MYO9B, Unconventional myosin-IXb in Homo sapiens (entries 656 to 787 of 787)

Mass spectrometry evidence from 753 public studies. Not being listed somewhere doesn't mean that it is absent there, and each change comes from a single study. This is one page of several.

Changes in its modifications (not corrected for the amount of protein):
S1267 phosphorylation (Q13459): 10% serum (10 min) vs untreated — human HaCaT cells — 1.8× lower (n=4)
S1267 phosphorylation (Q13459): cisplatin for 24 h vs untreated, V5 control cells — human OVCAR5 ovarian cancer cells — 2.1× higher (n=4)
S1267 phosphorylation (Q13459): cisplatin for 24 h vs untreated, V5-CT45 cells — human OVCAR5 ovarian cancer cells — 3.5× higher (n=4)
S1267 phosphorylation (Q13459): 2 µM rosiglitazone vs solvent control — differentiated human SGBS adipocytes at day 12 — 1.8× lower (n=4)
S1267 phosphorylation (Q13459): SCF (30 min) vs untreated — human skin-derived mast cells cultured from skin — 1.9× higher (n=3)
S1267 phosphorylation (Q13459): SCF (30 min) vs untreated — human skin-derived mast cells cultured from foreskin tissue — 1.9× higher (n=3)
S1267 phosphorylation (Q13459): lipid-tethered Siglec-9 glycopolypeptide vs vehicle, both with LPS for 5 min — CMAS knockout THP-1 macrophages stimulated with LPS — 1.4× lower (n=3)
S1267 phosphorylation (Q13459): TNF (3 h) vs DMSO vehicle — human U937 cells (control clones) — 2.8× higher (n=7)
S1267 and/or T1271 phosphorylation (Q13459): USP7 inhibitor (2 h) vs untreated — human retinal pigment epithelial cells — 1.7× higher (n=3)
S1267 and/or T1271 phosphorylation (Q13459): USP7 inhibitor (4 h) vs untreated — human retinal pigment epithelial cells — 1.5× higher (n=2)
S1267 and/or T1271 phosphorylation (Q13459): okadaic acid vs untreated — human retinal pigment epithelial cells — 1.6× higher (n=3)
S1281 phosphorylation (Q13459): brigatinib (2.5 µM, 24 h) vs untreated — human OVCAR-8 ovarian cancer cells — 1.4× higher (n=3)
S1281 phosphorylation (Q13459): USP7 inhibitor (4 h) vs untreated — human retinal pigment epithelial cells — 1.3× lower (n=2)
S1281 phosphorylation (Q13459): okadaic acid vs untreated — human retinal pigment epithelial cells — 1.4× higher (n=3)
S1281 phosphorylation (Q13459): soluble Siglec-9 glycopolypeptide vs vehicle, both with LPS for 5 min — CMAS knockout THP-1 macrophages stimulated with LPS — 1.3× higher (n=3)
S1281 phosphorylation (Q13459): lipid-tethered Siglec-9 glycopolypeptide vs vehicle, both with LPS for 5 min — CMAS knockout THP-1 macrophages stimulated with LPS — 2.3× higher (n=3)
S1290 phosphorylation (Q13459): CT45 siRNA vs control siRNA, untreated — human 59M ovarian cancer cells — 1.7× lower (n=4)
S1290 phosphorylation (Q13459): 30 min anti-IgM stimulation vs unstimulated, both with DMSO solvent — human BL-2 Burkitt lymphoma cells — 1.7× higher (n=2)
S1290 phosphorylation (Q13459): USP7 inhibitor (2 h) vs untreated — human retinal pigment epithelial cells — 1.4× higher (n=3)
S1290 phosphorylation (Q13459): 2 µM rosiglitazone vs solvent control — differentiated human SGBS adipocytes at day 12 — 2.3× lower (n=4)
S1290 phosphorylation (Q13459): lipid-tethered Siglec-9 glycopolypeptide vs vehicle, both with LPS for 5 min — CMAS knockout THP-1 macrophages stimulated with LPS — 1.8× higher (n=3)
S1323 phosphorylation (Q13459): Salmonella infection (30 min) vs uninfected — human HCT116 cells — 2.4× higher (n=3)
S1323 phosphorylation (Q13459): Salmonella infection (2 h) vs uninfected — human HCT116 cells — 1.8× higher (n=3)
S1323 phosphorylation (Q13459): 10% serum (10 min) vs untreated — human HepG2 cells — 24× lower (n=4)
S1325 phosphorylation (Q13459): CRP-XL (10 µg/ml, 5 min) vs resting — washed blood platelets from healthy adult volunteers — 2× higher (n=5)
S1331 phosphorylation (Q13459): CRP-XL (10 µg/ml, 5 min) vs resting — washed blood platelets from healthy adult volunteers — 1.3× higher (n=5)
S1331 phosphorylation (Q13459): 10% serum (10 min) vs untreated — human BT-474 cells — 2.2× lower (n=4)
S1331 phosphorylation (Q13459): 10% serum (10 min) vs untreated — human cardiac myocytes (HCM) in culture — 1.7× lower (n=4)
S1331 phosphorylation (Q13459): 10% serum (10 min) vs untreated — human DLD-1 cells — 4.5× lower (n=4)
S1331 phosphorylation (Q13459): 10% serum (10 min) vs untreated — human HaCaT cells — 2.3× higher (n=4)
S1331 phosphorylation (Q13459): 10% serum (10 min) vs untreated — human ML-1 cells — 2× lower (n=4)
S1331 phosphorylation (Q13459): DYRK1A(WT)-SFB overexpression vs parental — human RPE-1 retinal pigment epithelial cells — 1.4× lower (n=4)
S1331 phosphorylation (Q13459): kinase-dead DYRK1A(K188R)-SFB vs wild-type DYRK1A-SFB overexpression — human RPE-1 retinal pigment epithelial cells — 1.3× higher (n=4)
S1331 phosphorylation (Q13459): SCF (30 min) vs untreated — human skin-derived mast cells cultured from skin — 2.5× lower (n=3)
S1331 phosphorylation (Q13459): SCF (30 min) vs untreated — human skin-derived mast cells cultured from foreskin tissue — 2.5× lower (n=3)
S1354 phosphorylation (Q13459): CRP-XL (10 µg/ml, 5 min) vs resting — washed blood platelets from healthy adult volunteers — 1.8× higher (n=5)
S1354 phosphorylation (Q13459): Salmonella infection (30 min) vs uninfected — human HCT116 cells — 1.9× higher (n=3)
S1354 phosphorylation (Q13459): Salmonella infection (2 h) vs uninfected — human HCT116 cells — 1.7× higher (n=3)
S1354 phosphorylation (Q13459): glucagon vs vehicle — human hepatocellular carcinoma cells, phosphopeptide-enriched — 8.2× higher (n=4)
S1354 phosphorylation (Q13459): monkeypox virus infection (12 h) vs mock — human foreskin fibroblast HFF-1 cells — 2.6× higher (n=5)
S1354 phosphorylation (Q13459): PIM3 overexpression vs control — human liver cancer cells — 1.5× higher (n=3)
S1354 phosphorylation (Q13459): brigatinib (2.5 µM, 24 h) vs untreated — human OVCAR-8 ovarian cancer cells — 2× lower (n=3)
S1354 phosphorylation (Q13459): differentiated adipocytes (solvent) vs preadipocytes — differentiated human SGBS adipocytes at day 12 vs human SGBS preadipocytes — 2.4× lower (n=4)
S1354 phosphorylation (Q13459): 4 days vs 0 min of differentiation — human pluripotent stem cells differentiating into cerebral organoids — 1.9× higher (n=4)
S1354 phosphorylation (Q13459): 8 days vs 0 min of differentiation — human pluripotent stem cells differentiating into cerebral organoids — 2.8× higher (n=4)
S1354 phosphorylation (Q13459): LB-100 (4 µM, 12 h) vs untreated — human SW-480 colorectal adenocarcinoma cells — 2.6× higher (n=4)
S1356 phosphorylation (Q13459): 10% serum (10 min) vs untreated — human cardiac myocytes (HCM) in culture — 1.7× higher (n=4)
S1356 phosphorylation (Q13459): DYRK1B-SFB overexpression (doxycycline, 36 h) vs DYRK1B control line — human RPE1 epithelial cells — 1.7× higher (n=2)
S1356 phosphorylation (Q13459): 2 µM rosiglitazone vs solvent control — differentiated human SGBS adipocytes at day 12 — 5.5× lower (n=4)
S1356 phosphorylation (Q13459): SCF (8 min) vs untreated — human skin-derived mast cells cultured from skin — 2.5× lower (n=3)
S1356 phosphorylation (Q13459): SCF (30 min) vs untreated — human skin-derived mast cells cultured from skin — 3× lower (n=3)
S1356 phosphorylation (Q13459): SCF (8 min) vs untreated — human skin-derived mast cells cultured from foreskin tissue — 2.5× lower (n=3)
S1356 phosphorylation (Q13459): SCF (30 min) vs untreated — human skin-derived mast cells cultured from foreskin tissue — 3× lower (n=3)
S1356 phosphorylation (Q13459): additional 10% serum (10 min) vs untreated — human SU-DHL-4 cells — 8.4× higher (n=4)
S1382 phosphorylation (Q13459): vvDD-IL2 vaccinia virus infection vs mock — human PANC-1 pancreatic carcinoma cells — 1.6× lower (n=4)
S1405 phosphorylation (Q13459): 30 min anti-IgM stimulation vs unstimulated, both with DMSO solvent — human BL-2 Burkitt lymphoma cells — 1.6× higher (n=2)
S1405 phosphorylation (Q13459): 10% serum (10 min) vs untreated — human BT-474 cells — 1.6× higher (n=4)
S1405 phosphorylation (Q13459): 10% serum (10 min) vs untreated — human cardiac myocytes (HCM) in culture — 1.8× higher (n=4)
S1405 phosphorylation (Q13459): 10% serum (10 min) vs untreated — human DLD-1 cells — 1.8× higher (n=4)
S1405 phosphorylation (Q13459): Salmonella infection (30 min) vs uninfected — human HCT116 cells — 2.8× higher (n=3)
S1405 phosphorylation (Q13459): Salmonella infection (2 h) vs uninfected — human HCT116 cells — 2.3× higher (n=3)
S1405 phosphorylation (Q13459): brigatinib (2.5 µM, 24 h) vs untreated — human OVCAR-8 ovarian cancer cells — 1.3× higher (n=3)
S1405 phosphorylation (Q13459): USP7 inhibitor (2 h) vs untreated — human retinal pigment epithelial cells — 1.7× higher (n=3)
S1405 phosphorylation (Q13459): USP7 inhibitor (4 h) vs untreated — human retinal pigment epithelial cells — 1.6× higher (n=2)
S1405 phosphorylation (Q13459): okadaic acid vs untreated — human retinal pigment epithelial cells — 2× higher (n=3)
S1405 phosphorylation (Q13459): 2 µM rosiglitazone vs solvent control — differentiated human SGBS adipocytes at day 12 — 1.5× lower (n=4)
S1405 phosphorylation (Q13459): differentiated adipocytes (solvent) vs preadipocytes — differentiated human SGBS adipocytes at day 12 vs human SGBS preadipocytes — 1.9× higher (n=4)
S1405 phosphorylation (Q13459): SCF (30 min) vs untreated — human skin-derived mast cells cultured from skin — quantified only in SCF 30 min (n=3)
S1405 phosphorylation (Q13459): SCF (8 min) vs untreated — human skin-derived mast cells cultured from skin — 2.6× higher (n=3)
S1405 phosphorylation (Q13459): SCF (30 min) vs untreated — human skin-derived mast cells cultured from foreskin tissue — quantified only in SCF 30 min (n=3)
S1405 phosphorylation (Q13459): LB-100 (4 µM, 12 h) vs untreated — human SW-480 colorectal adenocarcinoma cells — 2.1× higher (n=4)
S1405 phosphorylation (Q13459): lipid-tethered Siglec-9 glycopolypeptide vs vehicle, both with LPS for 5 min — CMAS knockout THP-1 macrophages stimulated with LPS — 1.8× higher (n=3)
S1935 phosphorylation (Q13459): cardiac progenitor cell EVs (30 min) vs PBS — human HMEC-1 microvascular endothelial cells — 1.5× higher (n=3)
S1935 phosphorylation (Q13459): okadaic acid vs untreated — human retinal pigment epithelial cells — 1.4× higher (n=3)
S1935 phosphorylation (Q13459): LB-100 (4 µM, 12 h) vs untreated — human SW-480 colorectal adenocarcinoma cells — 1.6× higher (n=4)
S1972 phosphorylation (Q13459): CT45 siRNA vs control siRNA, carboplatin — human 59M ovarian cancer cells — 2.2× lower (n=4)
S1972 phosphorylation (Q13459): 30 min anti-IgM stimulation vs unstimulated, both with DMSO solvent — human BL-2 Burkitt lymphoma cells — 1.5× higher (n=2)
S1972 phosphorylation (Q13459): 10% serum (10 min) vs untreated — human HaCaT cells — 8.3× higher (n=4)
S1972 phosphorylation (Q13459): activation for 15 min vs unstimulated — human Jurkat T cells — 2.4× higher (n=3)
S1972 phosphorylation (Q13459): activation for 18 h vs unstimulated — human Jurkat T cells — 1.8× higher (n=3)
S1972 phosphorylation (Q13459): tamoxifen-resistant (TAMR) vs parental, both serum-starved and unstimulated — human MCF7 breast cancer cells — 4.1× higher (n=3)
S1972 phosphorylation (Q13459): 10% serum (10 min) vs untreated — human ML-1 cells — 5× higher (n=4)
S1972 phosphorylation (Q13459): cisplatin for 24 h vs untreated, V5 control cells — human OVCAR5 ovarian cancer cells — 2× lower (n=4)
S1972 phosphorylation (Q13459): 2 µM rosiglitazone vs solvent control — differentiated human SGBS adipocytes at day 12 — 2× lower (n=4)
S1992 phosphorylation (Q13459): CT45 siRNA vs control siRNA, untreated — human 59M ovarian cancer cells — 1.8× lower (n=4)
S1992 phosphorylation (Q13459): CRP-XL (10 µg/ml, 5 min) vs resting — washed blood platelets from healthy adult volunteers — 1.4× lower (n=5)
S1992 phosphorylation (Q13459): okadaic acid vs untreated — human retinal pigment epithelial cells — 1.6× lower (n=3)
S1992 phosphorylation (Q13459): kinase-dead DYRK1A(K188R)-SFB vs wild-type DYRK1A-SFB overexpression — human RPE-1 retinal pigment epithelial cells — 1.9× higher (n=4)
S1992 phosphorylation (Q13459): 2 µM rosiglitazone vs solvent control — differentiated human SGBS adipocytes at day 12 — 4.9× lower (n=4)
S1992 phosphorylation (Q13459): 8 days vs 0 min of differentiation — human pluripotent stem cells differentiating into cerebral organoids — 1.3× higher (n=4)
S2 phosphorylation (Q13459): okadaic acid vs untreated — human retinal pigment epithelial cells — 1.9× higher (n=3)
S716 phosphorylation (Q13459): 2 µM rosiglitazone vs solvent control — differentiated human SGBS adipocytes at day 12 — 2.5× lower (n=4)
S717 phosphorylation (Q13459): CRP-XL (10 µg/ml, 5 min) vs resting — washed blood platelets from healthy adult volunteers — 1.7× higher (n=5)
S717 phosphorylation (Q13459): 10% serum (10 min) vs untreated — human cardiac myocytes (HCM) in culture — 1.6× higher (n=4)
S717 phosphorylation (Q13459): cisplatin for 24 h vs untreated, V5-CT45 cells — human OVCAR5 ovarian cancer cells — 2.5× lower (n=4)
S717 phosphorylation (Q13459): 2 µM rosiglitazone vs solvent control — differentiated human SGBS adipocytes at day 12 — 2× lower (n=4)
T1183 phosphorylation (Q13459): 10% serum (10 min) vs untreated — human cardiac myocytes (HCM) in culture — 2.3× higher (n=4)
T1183 phosphorylation (Q13459): 10% serum (10 min) vs untreated — human ML-1 cells — 5.1× higher (n=4)
T1271 phosphorylation (Q13459): hypoxia and glucose deprivation vs normoxia and glucose-replete — human 5637 bladder cancer cells — 2.1× higher (n=3)
T1271 phosphorylation (Q13459): z-VAD-FMK added to carfilzomib vs carfilzomib alone — human MM.1S multiple myeloma cells — 1.9× higher (n=3)
T1271 phosphorylation (Q13459): cisplatin for 24 h vs untreated, V5 control cells — human OVCAR5 ovarian cancer cells — 1.9× higher (n=4)
T1271 phosphorylation (Q13459): cisplatin for 24 h vs untreated, V5-CT45 cells — human OVCAR5 ovarian cancer cells — 3.1× higher (n=4)
T1271 phosphorylation (Q13459): 2 µM rosiglitazone vs solvent control — differentiated human SGBS adipocytes at day 12 — 1.9× lower (n=4)
T1271 phosphorylation (Q13459): SCF (30 min) vs untreated — human skin-derived mast cells cultured from skin — 2.6× higher (n=3)
T1271 phosphorylation (Q13459): SCF (30 min) vs untreated — human skin-derived mast cells cultured from foreskin tissue — 2.6× higher (n=3)
T1271 phosphorylation (Q13459): additional 10% serum (10 min) vs untreated — human SU-DHL-4 cells — 1.7× higher (n=4)
T1271 phosphorylation (Q13459): MRTX1257 (72 h) vs DMSO — human SW837 colorectal cancer cells — 2× higher (n=4)
T1271 phosphorylation (Q13459): TNF (15 min) vs untreated — human U937 cells (control clones) — 3.8× higher (n=7)
T1271 phosphorylation (Q13459): hypertonic shock for 5 min vs untreated control — human WTC11 induced pluripotent stem cells in pluripotency medium — 6.4× higher (n=4)
T1271 phosphorylation (Q13459): ETC-159 (56 h) vs vehicle — orthotopic xenograft tumours of human HPAF-II pancreatic cancer cells in NSG mice — 1.6× higher (n=5)
T1346 phosphorylation (Q13459): 30 min anti-IgM stimulation vs unstimulated, both with DMSO solvent — human BL-2 Burkitt lymphoma cells — 2.4× higher (n=2)
T1346 phosphorylation (Q13459): VEGFA (15 min) vs untreated — human coronary artery endothelial cells in culture — 2.9× higher (n=4)
T1346 phosphorylation (Q13459): MRTX1257 (72 h) vs DMSO — human NCI-H358 lung cancer cells — 1.3× higher (n=4)
T1346 phosphorylation (Q13459): 10% serum (10 min) vs untreated — human HaCaT cells — 2.1× higher (n=4)
T1346 phosphorylation (Q13459): cardiac progenitor cell EVs (30 min) vs PBS — human HMEC-1 microvascular endothelial cells — 1.5× higher (n=3)
T1346 phosphorylation (Q13459): USP7 inhibitor (2 h) vs untreated — human retinal pigment epithelial cells — 1.8× higher (n=3)
T1346 phosphorylation (Q13459): USP7 inhibitor (4 h) vs untreated — human retinal pigment epithelial cells — 1.6× higher (n=2)
T1346 phosphorylation (Q13459): okadaic acid vs untreated — human retinal pigment epithelial cells — 1.3× higher (n=3)
T1346 phosphorylation (Q13459): DYRK1B-SFB overexpression (doxycycline, 36 h) vs DYRK1B control line — human RPE1 epithelial cells — 1.5× higher (n=2)
T1346 phosphorylation (Q13459): 2 µM rosiglitazone vs solvent control — differentiated human SGBS adipocytes at day 12 — 6.1× higher (n=4)
T1346 phosphorylation (Q13459): differentiated adipocytes (solvent) vs preadipocytes — differentiated human SGBS adipocytes at day 12 vs human SGBS preadipocytes — 27× lower (n=4)
T1346 phosphorylation (Q13459): SCF (8 min) vs untreated — human skin-derived mast cells cultured from skin — 2.1× higher (n=3)
T1346 phosphorylation (Q13459): SCF (30 min) vs untreated — human skin-derived mast cells cultured from skin — 2.8× higher (n=3)
T1346 phosphorylation (Q13459): SCF (8 min) vs untreated — human skin-derived mast cells cultured from foreskin tissue — 2.1× higher (n=3)
T1346 phosphorylation (Q13459): SCF (30 min) vs untreated — human skin-derived mast cells cultured from foreskin tissue — 2.8× higher (n=3)
T1346 phosphorylation (Q13459): soluble Siglec-9 glycopolypeptide vs vehicle, both with LPS for 5 min — CMAS knockout THP-1 macrophages stimulated with LPS — 1.4× higher (n=3)
T1346 phosphorylation (Q13459): lipid-tethered Siglec-9 glycopolypeptide vs vehicle, both with LPS for 5 min — CMAS knockout THP-1 macrophages stimulated with LPS — 1.7× higher (n=3)
T1346 and/or T1348 phosphorylation (Q13459): monkeypox virus infection (24 h) vs mock — human foreskin fibroblast HFF-1 cells — quantified only in MPXV 24 h (n=5)
T733 phosphorylation (Q13459): USP7 inhibitor (2 h) vs untreated — human retinal pigment epithelial cells — 1.8× higher (n=3)
T733 phosphorylation (Q13459): USP7 inhibitor (4 h) vs untreated — human retinal pigment epithelial cells — 2.5× higher (n=2)
T733 phosphorylation (Q13459): okadaic acid vs untreated — human retinal pigment epithelial cells — 3× higher (n=3)
Y2140 phosphorylation (Q13459): 10% serum (10 min) vs untreated — human cardiac myocytes (HCM) in culture — 7.5× higher (n=4)